# Bos taurus RELCH RAB11 binding and LisH domain, coiled-coil and HEAT repeat containing

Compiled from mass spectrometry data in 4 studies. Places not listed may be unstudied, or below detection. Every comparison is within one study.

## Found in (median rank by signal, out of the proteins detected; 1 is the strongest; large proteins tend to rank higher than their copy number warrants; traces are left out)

• arcuate nucleus: #940 of 4300 (1 study)
• granulosa cells: #1900 of 4100 (1 study)
• kidney: #2200 of 5200 (1 study)

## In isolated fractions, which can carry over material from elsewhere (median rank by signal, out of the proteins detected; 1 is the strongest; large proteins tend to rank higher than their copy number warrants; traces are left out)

• oviduct, decellularized extracellular matrix: #380 of 2500 (1 study)
• ovarian cortex, decellularized extracellular matrix: #380 of 1900 (1 study)
• ovarian medulla, decellularized extracellular matrix: #420 of 2200 (1 study)
• endometrium, decellularized extracellular matrix: #430 of 1900 (1 study)